Dmel\CG11710 (Uncharacterized protein, isoform B) in Drosophila melanogaster

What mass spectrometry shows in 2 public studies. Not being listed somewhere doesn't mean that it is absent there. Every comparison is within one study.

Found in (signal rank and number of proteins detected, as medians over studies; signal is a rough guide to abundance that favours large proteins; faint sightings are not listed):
* testis	#3300 of 5700 (1 study)

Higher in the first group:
* RpS3 heterozygous mutant vs wild type, in wing imaginal discs of third-instar larvae of Drosophila melanogaster: 1.9-fold (n=3)

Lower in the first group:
* additional heterozygous Xrp1 M2-73 mutation vs RpS3 heterozygous mutant alone, in wing imaginal discs of third-instar larvae of Drosophila melanogaster: 1.8-fold (n=3)